SLC30A9 – Solute carrier family 30 member 9 in Bos taurus

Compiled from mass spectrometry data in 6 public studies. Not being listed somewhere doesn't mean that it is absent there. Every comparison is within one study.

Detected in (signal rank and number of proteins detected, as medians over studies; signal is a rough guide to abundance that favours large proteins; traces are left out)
embryo  #640 of 1700 (1 study)
8-12 cell embryo  #640 of 1600 (1 study)
4-6 cell embryo  #860 of 1600 (1 study)
arcuate nucleus  #1400 of 4300 (1 study)
sperm  #1400 of 2500 (1 study)
kidney  #2100 of 5200 (1 study)

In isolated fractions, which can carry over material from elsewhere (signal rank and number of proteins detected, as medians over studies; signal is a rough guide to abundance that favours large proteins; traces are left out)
heart, mitochondria  #860 of 3500 (1 study)

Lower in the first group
pools of 4 in vivo-developed embryos from Holstein donor cows | blastocyst vs 8-12 cell stage | 9.2× (n=4)